# Small ribosomal subunit protein uS11 (rpsK) in Escherichia coli [P0A7R9]

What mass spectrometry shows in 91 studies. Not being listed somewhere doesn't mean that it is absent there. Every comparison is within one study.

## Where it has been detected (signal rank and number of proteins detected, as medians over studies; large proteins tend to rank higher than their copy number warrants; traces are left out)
- cultured cells (Escherichia coli with Escherichia phage hildybeyeler)	no. 27 of 2400 (1 study)
- cultured cells (Escherichia coli with Escherichia virus T7)	no. 81 of 2700 (1 study)
- biofilm	no. 78 of 2100 (2 studies, 66 to 91)
- cultured cells (Escherichia coli with Eggerthella lenta)	no. 87 of 1300 (1 study)
- cultured cells	no. 100 of 1600 (72 studies, middle half 60 to 180)
- cultured cells (Escherichia coli with Piromyces finnis)	no. 120 of 1600 (1 study)
- adhered cells	no. 210 of 1000 (1 study)
- SNU-C5 cells (Homo sapiens with Escherichia coli)	no. 4200 of 9100 (1 study)

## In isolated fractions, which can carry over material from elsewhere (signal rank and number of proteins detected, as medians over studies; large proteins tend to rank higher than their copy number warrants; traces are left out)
- cultured cells, 30S ribosomal particles	no. 14 of 1000 (1 study)
- cultured cells, ribosomes	no. 16 of 460 (2 studies, 12 to 20)
- cultured cells, 20S particles	no. 30 of 1100 (1 study)
- cultured cells, soluble fraction	no. 45 of 2100 (1 study)
- cultured cells, soluble high molecular weight fraction	no. 44 of 1800 (1 study)
- cultured cells, protein aggregates	no. 52 of 2400 (1 study)
- cultured cells, 40S particles	no. 40 of 1000 (1 study)
- cultured cells, 50S ribosomal particles	no. 42 of 860 (1 study)
- colony biofilm, outer membrane and extracellular matrix	no. 46 of 610 (1 study)
- cultured cells, insoluble fraction	no. 76 of 1500 (4 studies, 13 to 310)
- cultured cells, inclusion bodies	no. 83 of 1100 (1 study)
- cultured cells, 50S ribosomal subunits	no. 63 of 560 (1 study)
- cultured cells, extracellular vesicles	no. 78 of 660 (2 studies, 66 to 91)
- cultured cells, Tris/SDS-soluble fraction	no. 100 of 650 (1 study)
- cultured cells, OOPS interphase	no. 150 of 1100 (1 study)
- cultured cells, Tris-soluble fraction	no. 190 of 830 (1 study)
- cultured cells, membrane vesicles, gradient fraction 10	no. 220 of 1100 (1 study)
- cultured cells, membrane vesicles, gradient fraction 11	no. 310 of 1900 (1 study)
- cultured cells, membranes	no. 290 of 1600 (2 studies, 190 to 400)
- cultured cells, membrane vesicles	no. 310 of 1500 (1 study)
- cultured cells, membrane vesicles, gradient fraction 8	no. 390 of 2000 (1 study)
- cultured cells, membrane vesicles, gradient fraction 6	no. 410 of 2000 (1 study)
- cultured cells, membrane vesicles, gradient fraction 7	no. 420 of 2000 (1 study)
- cultured cells, membrane vesicles, gradient fraction 5	no. 450 of 2000 (1 study)
- cultured cells, membrane vesicles, gradient fraction 4	no. 540 of 2000 (1 study)

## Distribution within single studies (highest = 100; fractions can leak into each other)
- fractions of cultured cells: membrane vesicles, gradient fraction 11 100, membrane vesicles, gradient fraction 10 92, membrane vesicles 88, membrane vesicles, gradient fraction 8 86, down to membrane vesicles, gradient fraction 3 57
- fractions of cultured cells: Tris/SDS-soluble fraction 100, Tris-soluble fraction 48, Tris/Triton X-100-soluble fraction 16

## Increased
- soft HA gel (44 Pa) vs stiffer HA gel (2 kPa) [Escherichia coli K-12 cells adhered for 3 h to hyaluronic acid hydrogels]: 3-fold (n=3)
- 45 min outgrowth vs stationary phase (0 min) [Escherichia coli K-12 cells growing in LB]: 2.6-fold (n=2)
- 90 min outgrowth vs stationary phase (0 min) [Escherichia coli K-12 cells growing in LB]: 7.2-fold (n=2)
- miaA deletion vs wild type [extraintestinal pathogenic Escherichia coli strain UTI89 grown in LB to mid-log phase]: 1.5-fold (n=3)
- corramycin (0.125x MIC) vs DMSO [Escherichia coli ATCC 25922 cells grown in LB to early stationary phase]: 1.7-fold (n=4)
- tolC ybjP double deletion vs wild type, stationary phase [Escherichia coli BW25113 cells grown in Mueller Hinton broth, stationary phase]: 1.6-fold (n=3)
- lyophilized vs flash-frozen cell pellets before bead-beating [cultured Escherichia coli K-12 MG1655 cells grown in LB broth]: 3.1-fold (n=5)
- EPEC-0 infection (2 h) vs uninfected [human SNU-C5 colorectal cancer cells]: 8.9-fold (n=2)
- EPEC-1 infection (2 h) vs uninfected [human SNU-C5 colorectal cancer cells]: 44-fold (n=2)
- EPEC-2 infection (2 h) vs uninfected [human SNU-C5 colorectal cancer cells]: 35-fold (n=2)
- EPEC-1 TirAA infection (2 h) vs uninfected [human SNU-C5 colorectal cancer cells]: 52-fold (n=2)

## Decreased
- periplasmic hGH production (DsbA signal peptide) vs empty vector [Escherichia coli W3110 Δrha cells carrying a rhamnose-inducible expression vector, grown in LB]: 1.6-fold (n=3)
- 20S particles vs 30S particles, both in rneΔMTS strain [20S particles from sucrose gradients of Escherichia coli K-12 cells vs 30S ribosomal particles from sucrose gradients of Escherichia coli K-12 cells]: 4.9-fold (n=3)
- RNase digestion vs no RNase [OOPS interphase (protein-RNA adducts) from UV-cross-linked Escherichia coli cells]: 1.6-fold (n=4)
- K4M* strain vs K4e parental strain [engineered formatotrophic Escherichia coli K4 strains]: 1.6-fold (n=3)
- evolved K4Me2 vs K4e parental strain [engineered formatotrophic Escherichia coli K4 strains]: 1.7-fold (n=3)
- strain LY177 vs strain BW25113, both in glucose [Escherichia coli cells grown in M9 minimal medium]: 1.8-fold (n=3)

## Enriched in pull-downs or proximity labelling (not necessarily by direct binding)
- HRP-coated E. coli phagosome labeling vs unlabeled E. coli control [phagosome lumen proximity-labeling pull-downs from immortalized mouse bone marrow-derived macrophages]: quantified only in HRP E. coli (n=3)

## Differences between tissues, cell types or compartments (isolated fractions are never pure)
- Tris/Triton X-100-soluble fraction vs Tris-soluble fraction [Escherichia coli K-12 MG1655 cells grown in LB to early stationary phase]: 1.7-fold lower (n=3)
- Tris/SDS-soluble fraction vs Tris-soluble fraction [Escherichia coli K-12 MG1655 cells grown in LB to early stationary phase]: 2-fold higher (n=3)
- outer membrane vesicles vs parent whole bacteria [Escherichia coli cultured cells]: 6.6-fold higher (n=3)